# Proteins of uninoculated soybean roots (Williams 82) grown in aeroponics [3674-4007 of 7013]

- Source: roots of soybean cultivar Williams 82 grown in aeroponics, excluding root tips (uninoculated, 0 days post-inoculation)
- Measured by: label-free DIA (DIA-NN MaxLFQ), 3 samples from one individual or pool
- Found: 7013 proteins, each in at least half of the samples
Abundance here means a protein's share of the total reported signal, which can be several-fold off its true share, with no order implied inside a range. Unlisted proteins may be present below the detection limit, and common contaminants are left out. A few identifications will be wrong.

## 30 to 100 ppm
- A0A0R0EQE1 TLDc domain-containing protein
- A0A0R0G3Y8 4-hydroxy-4-methyl-2-oxoglutarate aldolase
- A0A0R0GMN5 Uncharacterized protein
- A0A0R0H0I8 Uncharacterized protein
- A0A0R0H385 Serine/threonine-protein phosphatase
- A0A0R0HJB4 4-coumarate--CoA ligase
- A0A0R0HMU8 DUF4149 domain-containing protein
- A0A0R0IGR7 FAM50A/XAP5 C-terminal domain-containing protein
- A0A0R0IHE0 DOD-type homing endonuclease domain-containing protein
- A0A0R0IIX2 Calreticulin
- A0A0R0ITT5 Cathepsin propeptide inhibitor domain-containing protein
- A0A0R0IUA4 Pinin/SDK/MemA protein domain-containing protein
- A0A0R0IV52 NADP-dependent oxidoreductase domain-containing protein
- A0A0R0J299 Protein TRIGALACTOSYLDIACYLGLYCEROL 4, chloroplastic
- A0A0R0J8T7 Peroxidase
- A0A0R0JA62 Chromatin remodeling protein SHL-like
- A0A0R0JDA7 LisH domain-containing protein
- A0A0R0JFQ3 Transcription elongation factor SPT5
- A0A0R0JK36 PUA domain-containing protein
- A0A0R0JQA7 USP domain-containing protein
- A0A0R0K1F4 Histone chaperone ASF1B
- A0A0R0K3K3 Polyadenylate-binding protein
- A0A0R0K7C0 Protein kinase domain-containing protein
- A0A0R0KP44 Trafficking protein particle complex subunit 6B
- A0A0R0KRE6 FAD synthase
- A0A0R0L4P4 Uncharacterized protein
- A0A0R4J3S9 YTH domain-containing family protein
- A0A0R4J564 Uncharacterized protein
- A0A0R4J5Y0 Dehydrogenase/reductase SDR family member 7
- accA-2 acetyl-CoA carboxytransferase
- accD Acetyl-coenzyme A carboxylase carboxyl transferase subunit beta, chloroplastic
- AG1 Arginase
- C6SW33 UBC core domain-containing protein
- C6SWD5 Glutaredoxin domain-containing protein
- C6T0M5 DUF538 domain-containing protein
- C6T2I8 ADP-ribosylation factor-like protein 5
- C6TDU5 glutaminase
- C6TGR3 Longin domain-containing protein
- C6ZRP9 Pti1 kinase-like protein
- CGS1 Cystathionine gamma-synthase
- CHR4 NADP-dependent oxidoreductase domain-containing protein
- CYP71D8 Cytochrome P450 71D8
- DIM1 Thioredoxin-like protein YLS8
- EIF5A Eukaryotic translation initiation factor 5A
- GER7 Germin-like protein
- GLYMA_01G001000 Activator of Hsp90 ATPase AHSA1-like N-terminal domain-containing protein
- GLYMA_01G211700 EF-hand domain-containing protein
- GLYMA_01G219000 HMA domain-containing protein
- GLYMA_01G245400 UVR domain-containing protein
- GLYMA_02G000900 BolA-like protein
- GLYMA_02G140900 H15 domain-containing protein
- GLYMA_02G287000 Peroxisomal and mitochondrial division factor 2
- GLYMA_02G299400 Mitochondrial import inner membrane translocase subunit TIM50
- GLYMA_03G187700 Glycosyltransferase
- GLYMA_03G248800 GTD-binding domain-containing protein
- GLYMA_04G041500 Cysteine proteinase
- GLYMA_04G060300 protein-serine/threonine phosphatase
- GLYMA_04G082200 Stress-response A/B barrel domain-containing protein
- GLYMA_04G147700 Heme oxygenase 1
- GLYMA_04G233700 Importin N-terminal domain-containing protein
- GLYMA_05G002500 Uncharacterized protein
- GLYMA_05G022200 Clp R domain-containing protein
- GLYMA_05G080800 peptidylprolyl isomerase
- GLYMA_06G110700 Receptor-like serine/threonine-protein kinase
- GLYMA_06G238000 Protein kinase domain-containing protein
- GLYMA_07G048300 inorganic diphosphatase
- GLYMA_07G121900 ABC-type xenobiotic transporter
- GLYMA_07G129700 Uncharacterized protein
- GLYMA_08G224500 AAA+ ATPase domain-containing protein
- GLYMA_09G018500 Endoglucanase
- GLYMA_09G031800 S1 motif domain-containing protein
- GLYMA_10G071000 Purple acid phosphatase
- GLYMA_10G123100 AMMECR1 domain-containing protein
- GLYMA_10G145400 Golgi apparatus membrane protein TVP23
- GLYMA_10G276700 Nodulin-like domain-containing protein
- GLYMA_11G038700 PPIase cyclophilin-type domain-containing protein
- GLYMA_11G117600 RRM domain-containing protein
- GLYMA_11G230000 Phosphoinositide phospholipase C
- GLYMA_11G250100 Uncharacterized protein
- GLYMA_11G256500 O-methyltransferase domain-containing protein
- GLYMA_12G036200 amidophosphoribosyltransferase
- GLYMA_12G037400 Fructose-bisphosphate aldolase
- GLYMA_12G148200 Protein kinase domain-containing protein
- GLYMA_12G177500 ABC transporter domain-containing protein
- GLYMA_12G222900 Beta-glucosidase
- GLYMA_13G004600 AP complex subunit sigma
- GLYMA_13G119000 Uncharacterized protein
- GLYMA_13G289200 Uncharacterized protein
- GLYMA_13G319500 Nucleoplasmin-like domain-containing protein
- GLYMA_14G003300 N-acetyltransferase domain-containing protein
- GLYMA_14G078600 Allene oxide synthase
- GLYMA_14G133100 Selenoprotein H
- GLYMA_14G195000 Asparagine synthetase [glutamine-hydrolyzing]
- GLYMA_14G206800 K Homology domain-containing protein
- GLYMA_15G115500 Inositol-1-monophosphatase
- GLYMA_15G121400 Uncharacterized protein
- GLYMA_15G140000 Phytochrome B-2
- GLYMA_15G223900 NADH:flavin oxidoreductase/NADH oxidase N-terminal domain-containing protein
- GLYMA_16G028900 4-hydroxy-tetrahydrodipicolinate reductase
- GLYMA_16G092800 60S ribosomal protein L13a
- GLYMA_17G083700 phenylalanine--tRNA ligase
- GLYMA_17G091000 Aldehyde dehydrogenase domain-containing protein
- GLYMA_17G125700 Chloroplast RNA binding protein
- GLYMA_18G072400 Uncharacterized protein
- GLYMA_18G091900 Uncharacterized protein
- GLYMA_18G129200 Phospholipid-transporting ATPase
- GLYMA_18G203300 Thioredoxin domain-containing protein
- GLYMA_18G236800 Mitogen-activated protein kinase
- GLYMA_19G071700 RRM domain-containing protein
- GLYMA_19G145500 TBCC domain-containing protein 1
- GLYMA_19G258500 Cytochrome b5 heme-binding domain-containing protein
- GLYMA_U008900 Uncharacterized protein
- GLYMA_U040600 L-ascorbate oxidase
- I1JQB4 FAS1 domain-containing protein
- I1JQC9 Alpha/beta hydrolase fold-3 domain-containing protein
- I1JUI8 PsbP C-terminal domain-containing protein
- I1K1I0 mitogen-activated protein kinase kinase
- I1KA89 Histone chaperone domain-containing protein
- I1KL23 Armadillo repeat-containing protein 6
- I1KXX2 Membrin
- I1KYM4 DNA-directed RNA polymerases I and III subunit RPAC1
- I1L5H8 Luc7-like protein 3
- I1L8Q7 C3H1-type domain-containing protein
- I1LD03 Dolichyl-diphosphooligosaccharide--protein glycosyltransferase subunit 1
- I1LKT2 Vesicle-fusing ATPase
- I1LQC4 Calreticulin
- I1LQD7 fructokinase
- I1LYF3 Uncharacterized protein
- I1M094 MI domain-containing protein
- I1M2J8 Amidase domain-containing protein
- I1M2K1 Bromo domain-containing protein
- I1M8M1 SCP2 domain-containing protein
- I1M8Y6 3'-5' exonuclease domain-containing protein
- I1MD29 PHD finger protein ALFIN-LIKE
- I1MKT8 Glycosyltransferase
- I1N5V9 RNA ligase/cyclic nucleotide phosphodiesterase family protein
- K7KJD2 S-adenosyl-L-homocysteine hydrolase NAD binding domain-containing protein
- K7M5A2 Folylpolyglutamate synthase
- KASII-A beta-ketoacyl-[acyl-carrier-protein] synthase I
- LOC100305989 Trafficking protein particle complex subunit
- LOC100306241 Enoyl-CoA hydratase
- LOC100499687 Bifunctional inhibitor/plant lipid transfer protein/seed storage helical domain-containing protein
- LOC100499852 40S ribosomal protein S24
- LOC100499956 Nudix hydrolase domain-containing protein
- LOC100500325 Bet v I/Major latex protein domain-containing protein
- LOC100500537 Cytochrome b5 heme-binding domain-containing protein
- LOC100527133 Glycolipid transfer protein domain-containing protein
- LOC100527581 Fe2OG dioxygenase domain-containing protein
- LOC100775953 Acyl-CoA-binding domain-containing protein 4
- LOC100775955 ATP-grasp domain-containing protein
- LOC100776222 Uncharacterized protein
- LOC100776485 Conserved oligomeric Golgi complex subunit 3
- LOC100776843 CDK5RAP3-like protein
- LOC100776898 AIG1-type G domain-containing protein
- LOC100776945 Glycoside hydrolase family 5 domain-containing protein
- LOC100776995 non-specific serine/threonine protein kinase
- LOC100777751 DUF255 domain-containing protein
- LOC100778046 NAB domain-containing protein
- LOC100778506 Aconitate hydratase
- LOC100778528 BolA-like protein
- LOC100778609 ATP-dependent Clp protease proteolytic subunit
- LOC100778716 Cysteine proteinase
- LOC100778906 Uncharacterized protein
- LOC100779042 Ubiquitin-like domain-containing protein
- LOC100779414 Uncharacterized protein
- LOC100779575 DNA topoisomerase I
- LOC100780005 Uridine kinase
- LOC100780204 CCR4-NOT transcription complex subunit 3
- LOC100780515 RNA helicase
- LOC100781227 RRM domain-containing protein
- LOC100781247 Pyridine nucleotide-disulfide oxidoreductase domain-containing protein 2
- LOC100781350 serine--tRNA ligase
- LOC100781518 Protein transport protein SEC23
- LOC100781731 FAD-binding PCMH-type domain-containing protein
- LOC100781928 Glyoxylate/succinic semialdehyde reductase 2, chloroplastic
- LOC100782110 Annexin
- LOC100782208 Pantothenate kinase
- LOC100782649 Chromatin-remodeling complex ATPase
- LOC100783192 THO complex subunit 7A
- LOC100783194 Peptidase A1 domain-containing protein
- LOC100784576 Phospholipid scramblase
- LOC100784587 Pentacotripeptide-repeat region of PRORP domain-containing protein
- LOC100784834 Mitochondrial carrier protein
- LOC100785076 RRM domain-containing protein
- LOC100785271 4-alpha-glucanotransferase
- LOC100785519 WDR5-like beta-propeller domain-containing protein
- LOC100785532 Cellulose synthase-like protein E1
- LOC100785671 26S proteasome non-ATPase regulatory subunit 5
- LOC100785835 PCI domain-containing protein
- LOC100785942 WPP domain-containing protein
- LOC100786073 Apyrase
- LOC100786287 Tyrosine specific protein phosphatases domain-containing protein
- LOC100786288 SAP domain-containing protein
- LOC100786966 Protein kinase domain-containing protein
- LOC100787076 ENTH domain-containing protein
- LOC100787207 non-reducing end alpha-L-arabinofuranosidase
- LOC100787515 WAT1-related protein
- LOC100788174 Protein EXORDIUM-like 2
- LOC100788609 Strictosidine synthase conserved region domain-containing protein
- LOC100788826 Cytochrome P450
- LOC100788844 beta-fructofuranosidase
- LOC100788948 Pre-mRNA processing factor 4 (PRP4)-like domain-containing protein
- LOC100789058 Serine/threonine-protein phosphatase 2A 55 kDa regulatory subunit B
- LOC100789177 Peptidase S59 domain-containing protein
- LOC100789314 FAD-binding domain-containing protein
- LOC100790030 Glabrous enhancer-binding protein-like DBD domain-containing protein
- LOC100790567 Hcy-binding domain-containing protein
- LOC100790693 Thioesterase domain-containing protein
- LOC100790694 V-type proton ATPase subunit C
- LOC100791112 FAS1 domain-containing protein
- LOC100791378 GTP cyclohydrolase II
- LOC100791556 Glycoprotease 2
- LOC100792105 Argonaute 4
- LOC100792382 Cytochrome P450 71A1
- LOC100792879 NAD-dependent epimerase/dehydratase domain-containing protein
- LOC100792894 Ultraviolet-B receptor UVR8
- LOC100792911 Manganese-dependent ADP-ribose/CDP-alcohol diphosphatase
- LOC100793227 Prohibitin
- LOC100794694 Aminotransferase class V domain-containing protein
- LOC100794766 GrpE protein homolog
- LOC100794913 Uncharacterized protein
- LOC100795399 NAD-dependent epimerase/dehydratase domain-containing protein
- LOC100795410 Defective in cullin neddylation protein
- LOC100795858 Caffeoyl-CoA O-methyltransferase
- LOC100796209 Probable bifunctional methylthioribulose-1-phosphate dehydratase/enolase-phosphatase E1
- LOC100796211 Protein kinase domain-containing protein
- LOC100796475 Glutamate decarboxylase
- LOC100796697 TOG domain-containing protein
- LOC100796770 Inositol-1-monophosphatase
- LOC100797018 Peptidase A1 domain-containing protein
- LOC100797308 Major facilitator superfamily (MFS) profile domain-containing protein
- LOC100797369 Mitochondrial outer membrane protein porin 6
- LOC100797694 Pentacotripeptide-repeat region of PRORP domain-containing protein
- LOC100797749 Laccase
- LOC100797767 Myb-like domain-containing protein
- LOC100798125 Importin subunit alpha
- LOC100798782 Protein CDI
- LOC100798787 Sucrose-phosphate synthase
- LOC100799074 C2 domain-containing protein
- LOC100799271 Uncharacterized protein
- LOC100799871 Uncharacterized protein
- LOC100799921 Ketol-acid reductoisomerase
- LOC100799926 Dihydrolipoamide acetyltransferase component of pyruvate dehydrogenase complex
- LOC100800174 Peptidase A1 domain-containing protein
- LOC100800664 Calcium-dependent protein kinase
- LOC100800946 Metalloenzyme domain-containing protein
- LOC100800985 MHD domain-containing protein
- LOC100800998 G-patch domain-containing protein
- LOC100801373 RRM domain-containing protein
- LOC100801465 Peptide-N4-(N-acetyl-beta-glucosaminyl)asparagine amidase A
- LOC100801560 Mg-protoporphyrin IX chelatase
- LOC100801803 Cleavage/polyadenylation specificity factor A subunit C-terminal domain-containing protein
- LOC100801952 cyclin-dependent kinase
- LOC100802368 HotDog ACOT-type domain-containing protein
- LOC100802432 Anamorsin homolog
- LOC100802518 alpha-glucosidase
- LOC100802679 Major facilitator superfamily (MFS) profile domain-containing protein
- LOC100802730 phosphoglucomutase (alpha-D-glucose-1,6-bisphosphate-dependent)
- LOC100802847 Glyoxylate/succinic semialdehyde reductase 1
- LOC100803121 Uncharacterized protein
- LOC100803528 MRH domain-containing protein
- LOC100803601 Nuclear matrix constituent protein 1-like protein
- LOC100803737 Indole-3-acetic acid-amido synthetase GH3.1
- LOC100803806 PUM-HD domain-containing protein
- LOC100804544 CRAL-TRIO domain-containing protein
- LOC100805096 Phosphatidylinositol-specific phospholipase C X domain-containing protein
- LOC100805342 CNH domain-containing protein
- LOC100805354 Pentacotripeptide-repeat region of PRORP domain-containing protein
- LOC100805369 phosphoribosylaminoimidazolesuccinocarboxamide synthase
- LOC100805479 UspA domain-containing protein
- LOC100805636 SRP54-type proteins GTP-binding domain-containing protein
- LOC100805727 NB-ARC domain-containing protein
- LOC100806101 L-ascorbate peroxidase
- LOC100806160 EF-hand domain-containing protein
- LOC100806353 Conserved oligomeric Golgi complex subunit 5
- LOC100806517 Nuclear pore complex protein NUP214
- LOC100807264 Importin N-terminal domain-containing protein
- LOC100807408 AAA+ ATPase domain-containing protein
- LOC100807759 TATA element modulatory factor 1 TATA binding domain-containing protein
- LOC100808386 Uncharacterized protein
- LOC100808445 Uncharacterized protein
- LOC100808777 Transmembrane 9 superfamily member
- LOC100808935 poly(A)-specific ribonuclease
- LOC100809023 Abscisic acid receptor PYL8
- LOC100809053 AB hydrolase-1 domain-containing protein
- LOC100809121 LIM zinc-binding domain-containing protein
- LOC100809356 Protein kinase domain-containing protein
- LOC100810230 cyanoalanine nitrilase
- LOC100810722 ATP-dependent helicase/deoxyribonuclease subunit B
- LOC100811250 RING-type E3 ubiquitin transferase
- LOC100811536 PI31 proteasome regulator N-terminal domain-containing protein
- LOC100811550 3-hydroxyisobutyryl-CoA hydrolase
- LOC100811797 Eukaryotic translation initiation factor 3 subunit F
- LOC100812840 Plant intracellular Ras-group-related LRR protein 4
- LOC100813065 Protein kinase domain-containing protein
- LOC100813450 Thiaminase-2/PQQC domain-containing protein
- LOC100813627 Thioredoxin domain-containing protein
- LOC100813779 Methionine aminopeptidase
- LOC100814157 Cytochrome P450 71D11
- LOC100815025 Strictosidine synthase conserved region domain-containing protein
- LOC100815224 Uncharacterized protein
- LOC100815244 PABS domain-containing protein
- LOC100815285 aspartate carbamoyltransferase
- LOC100815852 PPM-type phosphatase domain-containing protein
- LOC100816781 AT-hook motif nuclear-localized protein
- LOC100817266 Phosphotransferase
- LOC100817414 5-oxoprolinase
- LOC100817449 Serine/threonine-protein phosphatase
- LOC100817671 Nuclear pore complex protein NUP160 domain-containing protein
- LOC100817821 Ubiquitin receptor RAD23
- LOC100818013 Palmitoyl-protein thioesterase 1
- LOC100818074 Agenet domain-containing protein
- LOC100818475 non-specific serine/threonine protein kinase
- LOC100818667 Mitochondrial proton/calcium exchanger protein
- LOC100818953 SEC1 family transport protein SLY1
- LOC100819012 HECT-type E3 ubiquitin transferase
- LOC100819026 FHA domain-containing protein
- LOC100819623 Protein phosphatase 2A structural subunit
- LOC100819646 Uncharacterized protein
- LOC100819882 Protein kinase domain-containing protein
- LOC100820094 N-acetyltransferase domain-containing protein
- LOC100820205 IST1-like protein
- LOC100820273 Glycosyltransferase
- LOC100820418 histone acetyltransferase
- LOC100820606 procollagen-proline 4-dioxygenase
- LOC100820620 Peroxidase
- LOC102659505 SHSP domain-containing protein
- LOC102661118 Disease resistance protein RPM1
- LOC102663900 Spermidine hydroxycinnamoyl transferase
- LOC732580 VHS and GAT domain protein
- PTP1 Protein-tyrosine-phosphatase PTP1
- RIN4b RINb protein
- TUBG2 Tubulin gamma chain
- VSPB Stem 31 kDa glycoprotein